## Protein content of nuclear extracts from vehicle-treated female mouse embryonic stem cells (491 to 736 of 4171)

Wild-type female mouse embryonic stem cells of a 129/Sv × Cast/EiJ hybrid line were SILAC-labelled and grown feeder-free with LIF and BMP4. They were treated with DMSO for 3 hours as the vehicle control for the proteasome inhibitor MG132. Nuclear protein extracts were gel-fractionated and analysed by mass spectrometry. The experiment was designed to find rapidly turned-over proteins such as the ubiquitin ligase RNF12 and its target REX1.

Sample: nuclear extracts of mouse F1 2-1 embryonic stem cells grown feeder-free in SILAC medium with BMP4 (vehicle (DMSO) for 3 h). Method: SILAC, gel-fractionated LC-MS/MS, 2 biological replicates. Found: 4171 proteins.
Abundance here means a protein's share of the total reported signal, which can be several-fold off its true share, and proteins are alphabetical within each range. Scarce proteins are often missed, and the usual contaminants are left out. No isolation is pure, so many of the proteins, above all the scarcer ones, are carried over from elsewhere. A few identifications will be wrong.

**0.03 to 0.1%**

| gene name | accession | name |
| --- | --- | --- |
| Adh5 | P28474 | Alcohol dehydrogenase class-3 |
| Anp32e | P97822 | Acidic leucine-rich nuclear phosphoprotein 32 family member E |
| Ap2b1 | Q9DBG3 | AP-2 complex subunit beta |
| Arf4 | P61750 | ADP-ribosylation factor 4 |
| Atp1a1 | Q8VDN2 | Sodium/potassium-transporting ATPase subunit alpha-1 |
| Cbx1 | P83917 | Chromobox protein homolog 1 |
| Cdc5l | Q6A068 | Cell division cycle 5-like protein |
| Copa | Q8CIE6 | Coatomer subunit alpha |
| Csnk2b | P67871 | Casein kinase II subunit beta |
| Dek | Q7TNV0 | Protein DEK |
| Dpp3 | Q99KK7 | Dipeptidyl peptidase 3 |
| Drg1 | P32233 | Developmentally-regulated GTP-binding protein 1 |
| Echs1 | Q8BH95 | Enoyl-CoA hydratase, mitochondrial |
| Eif3e | P60229 | Eukaryotic translation initiation factor 3 subunit E |
| Eif4a3 | Q91VC3 | Eukaryotic initiation factor 4A-III |
| Farsb | Q9WUA2 | Phenylalanine--tRNA ligase beta subunit |
| Fdps | Q920E5 | Farnesyl pyrophosphate synthase |
| Fh | P97807 | Fumarate hydratase, mitochondrial |
| Glo1 | Q9CPU0 | Lactoylglutathione lyase |
| Hells | Q60848 | Lymphocyte-specific helicase |
| Hist2h2aa1/H2ac20 | Q6GSS7 | Histone H2A type 2-A |
| Hnrnpr | Q8VHM5 | Heterogeneous nuclear ribonucleoprotein Q |
| Ints1 | Q6P4S8 | Integrator complex subunit 1 |
| Ipo9 | Q91YE6 | Importin-9 |
| Isyna1 | Q9JHU9 | Inositol-3-phosphate synthase 1 |
| Khdrbs1 | Q60749 | KH domain-containing, RNA-binding, signal transduction-associated protein 1 |
| Ldhb | P16125 | L-lactate dehydrogenase B chain |
| LRWD1 | Q8BUI3 | Leucine-rich repeat and WD repeat-containing protein 1 |
| Lyar | Q08288 | Cell growth-regulating nucleolar protein |
| Mdh1 | P14152 | Malate dehydrogenase, cytoplasmic |
| Nhp2 | Q9CRB2 | H/ACA ribonucleoprotein complex subunit 2 |
| Nudc | O35685 | Nuclear migration protein nudC |
| Orc2 | Q60862 | Origin recognition complex subunit 2 |
| Pfkl | P12382 | ATP-dependent 6-phosphofructokinase, liver type |
| Ppid | Q9CR16 | Peptidyl-prolyl cis-trans isomerase D |
| Prep | Q9QUR6 | Prolyl endopeptidase |
| Prmt1 | Q9JIF0 | Protein arginine N-methyltransferase 1 |
| Prmt5 | Q8CIG8 | Protein arginine N-methyltransferase 5 |
| Psma3 | O70435 | Proteasome subunit alpha type-3 |
| Psmc1 | P62192 | 26S proteasome regulatory subunit 4 |
| Psmc3 | O88685 | 26S proteasome regulatory subunit 6A |
| Psmd14 | O35593 | 26S proteasome non-ATPase regulatory subunit 14 |
| Psmd6 | Q99JI4 | 26S proteasome non-ATPase regulatory subunit 6 |
| Rangap1 | P46061 | Ran GTPase-activating protein 1 |
| Rars1 | Q9D0I9 | Arginine--tRNA ligase, cytoplasmic |
| Rpl32 | P62911 | Large ribosomal subunit protein eL32 |
| Rplp2 | P99027 | Large ribosomal subunit protein P2 |
| Rrm1 | P07742 | Ribonucleoside-diphosphate reductase large subunit |
| Sap18 | O55128 | Histone deacetylase complex subunit SAP18 |
| Serpinh1 | P19324 | Serpin H1 |
| Sf1 | Q64213 | Splicing factor 1 |
| Sf3b2 | Q3UJB0 | Splicing factor 3B subunit 2 |
| Skic8 | Q9ERF3 | Superkiller complex protein 8 |
| Smarcb1 | Q9Z0H3 | SWI/SNF-related matrix-associated actin-dependent regulator of chromatin subfamily B member 1 |
| Sympk | Q80X82 | Symplekin |
| Taldo1 | Q93092 | Transaldolase |
| Thop1 | Q8C1A5 | Thimet oligopeptidase |
| Tpm3 | P21107 | Tropomyosin alpha-3 chain |
| U2surp | Q6NV83 | U2 snRNP-associated SURP motif-containing protein |
| Upp1 | P52624 | Uridine phosphorylase 1 |
| Urb1 | Q571H0 | Nucleolar pre-ribosomal-associated protein 1 |
| Vps35 | Q9EQH3 | Vacuolar protein sorting-associated protein 35 |
| Vrk1 | Q80X41 | Serine/threonine-protein kinase VRK1 |
| Xrn2 | Q9DBR1 | 5'-3' exoribonuclease 2 |
| Znf638 | Q61464 | Zinc finger protein 638 |

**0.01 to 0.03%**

| gene | accession | protein |
| --- | --- | --- |
| Acaca | Q5SWU9 | Acetyl-CoA carboxylase 1 |
| Acadm | P45952 | Medium-chain specific acyl-CoA dehydrogenase, mitochondrial |
| Acp6 | Q8BP40 | Lysophosphatidic acid phosphatase type 6 |
| Adss2 | P46664 | Adenylosuccinate synthetase isozyme 2 |
| Ahsa1 | Q8BK64 | Activator of 90 kDa heat shock protein ATPase homolog 1 |
| Aimp2 | Q8R010 | Aminoacyl tRNA synthase complex-interacting multifunctional protein 2 |
| Aldh9a1 | Q9JLJ2 | 4-trimethylaminobutyraldehyde dehydrogenase |
| Anxa6 | P14824 | Annexin A6 |
| Ap2a2 | P17427 | AP-2 complex subunit alpha-2 |
| Arid1a | A2BH40 | AT-rich interactive domain-containing protein 1A |
| Arpc3 | Q9JM76 | Actin-related protein 2/3 complex subunit 3 |
| Arpc4 | P59999 | Actin-related protein 2/3 complex subunit 4 |
| Atp6v1a | P50516 | V-type proton ATPase catalytic subunit A |
| Bag6 | Q9Z1R2 | Large proline-rich protein BAG6 |
| Bcat1 | P24288 | Branched-chain-amino-acid aminotransferase, cytosolic |
| Cap1 | P40124 | Adenylyl cyclase-associated protein 1 |
| Cbr1 | P48758 | Carbonyl reductase [NADPH] 1 |
| Cebpz | P53569 | CCAAT/enhancer-binding protein zeta |
| Celf1 | P28659 | CUGBP Elav-like family member 1 |
| Ciapin1 | Q8WTY4 | Anamorsin |
| Clic1 | Q9Z1Q5 | Chloride intracellular channel protein 1 |
| Clic4 | Q9QYB1 | Chloride intracellular channel protein 4 |
| Cluh | Q5SW19 | Clustered mitochondria protein homolog |
| Cndp2 | Q9D1A2 | Cytosolic non-specific dipeptidase |
| Copb1 | Q9JIF7 | Coatomer subunit beta |
| Copb2 | O55029 | Coatomer subunit beta' |
| Coro1c | Q9WUM4 | Coronin-1C |
| Cpsf1 | Q9EPU4 | Cleavage and polyadenylation specificity factor subunit 1 |
| Cpsf2 | O35218 | Cleavage and polyadenylation specificity factor subunit 2 |
| Cstf3 | Q99LI7 | Cleavage stimulation factor subunit 3 |
| Ctbp2 | P56546 | C-terminal-binding protein 2 |
| Ctcf | Q61164 | Transcriptional repressor CTCF |
| Ctnna1 | P26231 | Catenin alpha-1 |
| Ctps1 | P70698 | CTP synthase 1 |
| Ctsb | P10605 | Cathepsin B |
| Ctsd | P18242 | Cathepsin D |
| Dazap1 | Q9JII5 | DAZ-associated protein 1 |
| Ddt | O35215 | D-dopachrome decarboxylase |
| Ddx23 | D3Z0M9 | Probable ATP-dependent RNA helicase DDX23 |
| Ddx46 | Q569Z5 | Probable ATP-dependent RNA helicase DDX46 |
| Ddx47 | Q9CWX9 | Probable ATP-dependent RNA helicase DDX47 |
| Ddx6 | P54823 | Probable ATP-dependent RNA helicase DDX6 |
| Dhfr | P00375 | Dihydrofolate reductase |
| Dido1 | Q8C9B9 | Death-inducer obliterator 1 |
| Dnmt1 | P13864 | DNA (cytosine-5)-methyltransferase 1 |
| Dpy30 | Q99LT0 | Protein dpy-30 homolog |
| Dynll1 | P63168 | Dynein light chain 1, cytoplasmic |
| Eif1ax | Q8BMJ3 | Eukaryotic translation initiation factor 1A, X-chromosomal |
| Eif3h | Q91WK2 | Eukaryotic translation initiation factor 3 subunit H |
| Eif3i | Q9QZD9 | Eukaryotic translation initiation factor 3 subunit I |
| Eif3k | Q9DBZ5 | Eukaryotic translation initiation factor 3 subunit K |
| Eif4b | Q8BGD9 | Eukaryotic translation initiation factor 4B |
| Eif5 | P59325 | Eukaryotic translation initiation factor 5 |
| Elob | P62869 | Elongin-B |
| Elp1 | Q7TT37 | Elongator complex protein 1 |
| Etf1 | Q8BWY3 | Eukaryotic peptide chain release factor subunit 1 |
| Fabp3 | P11404 | Fatty acid-binding protein, heart |
| Fanci | Q8K368 | Fanconi anemia group I protein homolog |
| Fn1 | P11276 | Fibronectin |
| G3bp2 | P97379 | Ras GTPase-activating protein-binding protein 2 |
| Galk1 | Q9R0N0 | Galactokinase |
| Gldc | Q91W43 | Glycine dehydrogenase (decarboxylating), mitochondrial |
| Glyr1 | Q922P9 | Cytokine-like nuclear factor N-PAC |
| Gnl3 | Q8CI11 | Guanine nucleotide-binding protein-like 3 |
| Gnpnat1 | Q9JK38 | Glucosamine 6-phosphate N-acetyltransferase |
| Gspt1 | Q8R050 | Eukaryotic peptide chain release factor GTP-binding subunit ERF3A |
| Gstm1 | P10649 | Glutathione S-transferase Mu 1 |
| Gtf2i | Q9ESZ8 | General transcription factor II-I |
| Hat1 | Q8BY71 | Histone acetyltransferase type B catalytic subunit |
| Hdgf | P51859 | Hepatoma-derived growth factor |
| Hexb | P20060 | Beta-hexosaminidase subunit beta |
| Hk1 | P17710 | Hexokinase-1 |
| Hmgb3 | O54879 | High mobility group protein B3 |
| Hnrnph2 | P70333 | Heterogeneous nuclear ribonucleoprotein H2 |
| Hspg2 | E9PZ16 | Basement membrane-specific heparan sulfate proteoglycan core protein |
| Ide | Q9JHR7 | Insulin-degrading enzyme |
| Lamc1 | P02468 | Laminin subunit gamma-1 |
| Las1l | A2BE28 | Ribosomal biogenesis protein LAS1L |
| Lsm2 | O35900 | U6 snRNA-associated Sm-like protein LSm2 |
| Lsm7 | Q9CQQ8 | U6 snRNA-associated Sm-like protein LSm7 |
| Magoh | P61327 | Protein mago nashi homolog |
| Manf | Q9CXI5 | Mesencephalic astrocyte-derived neurotrophic factor |
| Mapk1 | P63085 | Mitogen-activated protein kinase 1 |
| Mat2a | Q3THS6 | S-adenosylmethionine synthase isoform type-2 |
| Mbd3 | Q9Z2D8 | Methyl-CpG-binding domain protein 3 |
| Morf4l1 | P60762 | Mortality factor 4-like protein 1 |
| Mov10 | P23249 | Putative helicase MOV-10 |
| Mrfap1 | Q9CQL7 | MORF4 family-associated protein 1 |
| Mtap | Q9CQ65 | S-methyl-5'-thioadenosine phosphorylase |
| Myl6 | Q60605 | Myosin light polypeptide 6 |
| Naa15 | Q80UM3 | N-alpha-acetyltransferase 15, NatA auxiliary subunit |
| Naa25 | Q8BWZ3 | N-alpha-acetyltransferase 25, NatB auxiliary subunit |
| Nat10 | Q8K224 | RNA cytidine acetyltransferase |
| Ncapg | E9PWG6 | Non-SMC condensin I complex, subunit G |
| Nme1 | P15532 | Nucleoside diphosphate kinase A |
| Nmt1 | O70310 | Glycylpeptide N-tetradecanoyltransferase 1 |
| Nup155 | Q99P88 | Nuclear pore complex protein Nup155 |
| Nup205 | B9EJ54 | Nucleoporin 205 |
| Nup214 | Q80U93 | Nuclear pore complex protein Nup214 |
| Nutf2 | P61971 | Nuclear transport factor 2 |
| Ola1 | Q9CZ30 | Obg-like ATPase 1 |
| Orc3 | Q9JK30 | Origin recognition complex subunit 3 |
| Orc4 | O88708 | Origin recognition complex subunit 4 |
| Osgep | Q8BWU5 | tRNA N6-adenosine threonylcarbamoyltransferase |
| Pabpn1 | Q8CCS6 | Polyadenylate-binding protein 2 |
| Pdhb | Q9D051 | Pyruvate dehydrogenase E1 component subunit beta, mitochondrial |
| Pin1 | Q9QUR7 | Peptidyl-prolyl cis-trans isomerase NIMA-interacting 1 |
| Pin4 | Q9CWW6 | Peptidyl-prolyl cis-trans isomerase NIMA-interacting 4 |
| Pola1 | P33609 | DNA polymerase alpha catalytic subunit |
| Pold1 | P52431 | DNA polymerase delta catalytic subunit |
| Polr2e | Q80UW8 | DNA-directed RNA polymerases I, II, and III subunit RPABC1 |
| Ppp1cb | P62141 | Serine/threonine-protein phosphatase PP1-beta catalytic subunit |
| Ppp2cb | P62715 | Serine/threonine-protein phosphatase 2A catalytic subunit beta isoform |
| Prpf40a | Q9R1C7 | Pre-mRNA-processing factor 40 homolog A |
| Psmb6 | Q60692 | Proteasome subunit beta type-6 |
| Psmb7 | P70195 | Proteasome subunit beta type-7 |
| Psmc2 | P46471 | 26S proteasome regulatory subunit 7 |
| Psmc5 | P62196 | 26S proteasome regulatory subunit 8 |
| Psmc6 | P62334 | 26S proteasome regulatory subunit 10B |
| Psmd8 | Q9CX56 | 26S proteasome non-ATPase regulatory subunit 8 |
| Psme4 | Q5SSW2 | Proteasome activator complex subunit 4 |
| Pspc1 | Q8R326 | Paraspeckle component 1 |
| Rab1a | P62821 | Ras-related protein Rab-1A |
| Rad23b | P54728 | UV excision repair protein RAD23 homolog B |
| Rbm8a | Q9CWZ3 | RNA-binding protein 8A |
| Rbmxl1 | Q91VM5 | RNA binding motif protein, X-linked-like-1 |
| Rbpj | P31266 | Recombining binding protein suppressor of hairless |
| Rpl19 | P84099 | Large ribosomal subunit protein eL19 |
| Rpl22l1 | Q9D7S7 | Ribosomal protein eL22-like 1 |
| Rpl26 | P61255 | Large ribosomal subunit protein uL24 |
| Rpl35 | Q6ZWV7 | Large ribosomal subunit protein uL29 |
| Rpl36 | P47964 | Large ribosomal subunit protein eL36 |
| Rpp30 | O88796 | Ribonuclease P protein subunit p30 |
| Rps20 | P60867 | Small ribosomal subunit protein uS10 |
| Rps27 | Q6ZWU9 | Small ribosomal subunit protein eS27 |
| Rps28 | P62858 | Small ribosomal subunit protein eS28 |
| Rrm2 | P11157 | Ribonucleoside-diphosphate reductase subunit M2 |
| Rtcb | Q99LF4 | RNA-splicing ligase RtcB homolog |
| Senp3 | Q9EP97 | Sentrin-specific protease 3 |
| Septin2 | P42208 | Septin-2 |
| Serpinb6c | W4VSP4 | Serine (or cysteine) peptidase inhibitor, clade B, member 6c |
| Sf3a3 | Q9D554 | Splicing factor 3A subunit 3 |
| Shmt1 | P50431 | Serine hydroxymethyltransferase, cytosolic |
| Slc25a5 | P51881 | ADP/ATP translocase 2 |
| Smc2 | Q8CG48 | Structural maintenance of chromosomes protein 2 |
| Smc4 | Q8CG47 | Structural maintenance of chromosomes protein 4 |
| Smchd1 | Q6P5D8 | Structural maintenance of chromosomes flexible hinge domain-containing protein 1 |
| Snrpa | Q62189 | U1 small nuclear ribonucleoprotein A |
| Snrpb/Snrpn | P27048 | Small nuclear ribonucleoprotein-associated protein B |
| Snrpb2 | Q9CQI7 | U2 small nuclear ribonucleoprotein B'' |
| Snrpg | P62309 | Small nuclear ribonucleoprotein G |
| Snu13 | Q9D0T1 | NHP2-like protein 1 |
| Spr | Q91XH5 | Sepiapterin reductase |
| Srrm1 | Q52KI8 | Serine/arginine repetitive matrix protein 1 |
| Srsf10 | Q9R0U0 | Serine/arginine-rich splicing factor 10 |
| Srsf2 | Q62093 | Serine/arginine-rich splicing factor 2 |
| Srsf5 | O35326 | Serine/arginine-rich splicing factor 5 |
| Ssbp1 | Q9CYR0 | Single-stranded DNA-binding protein, mitochondrial |
| Sugt1 | Q9CX34 | Protein SGT1 homolog |
| Tcerg1 | Q8CGF7 | Transcription elongation regulator 1 |
| Thrap3 | Q569Z6 | Thyroid hormone receptor-associated protein 3 |
| Tp53bp1 | P70399 | TP53-binding protein 1 |
| Tra2b | P62996 | Transformer-2 protein homolog beta |
| Trap1 | Q9CQN1 | Heat shock protein 75 kDa, mitochondrial |
| Trrap | Q80YV3 | Transformation/transcription domain-associated protein |
| Tubb6 | Q922F4 | Tubulin beta-6 chain |
| Txn | P10639 | Thioredoxin |
| Txnrd1 | Q9JMH6 | Thioredoxin reductase 1, cytoplasmic |
| Uba6 | Q8C7R4 | Ubiquitin-like modifier-activating enzyme 6 |
| Ube2i | P63280 | SUMO-conjugating enzyme UBC9 |
| Ube2k | P61087 | Ubiquitin-conjugating enzyme E2 K |
| Ubr5 | Q80TP3 | E3 ubiquitin-protein ligase UBR5 |
| Uchl3 | Q9JKB1 | Ubiquitin carboxyl-terminal hydrolase isozyme L3 |
| Upf1 | Q9EPU0 | Regulator of nonsense transcripts 1 |
| Vbp1 | P61759 | Prefoldin subunit 3 |
| Wdr5 | P61965 | WD repeat-containing protein 5 |
| Xpnpep1 | Q6P1B1 | Xaa-Pro aminopeptidase 1 |
| Xrcc5 | P27641 | X-ray repair cross-complementing protein 5 |
| Yars1 | Q91WQ3 | Tyrosine--tRNA ligase, cytoplasmic |
| Ybx1 | P62960 | Y-box-binding protein 1 |
| Ywhah | P68510 | 14-3-3 protein eta |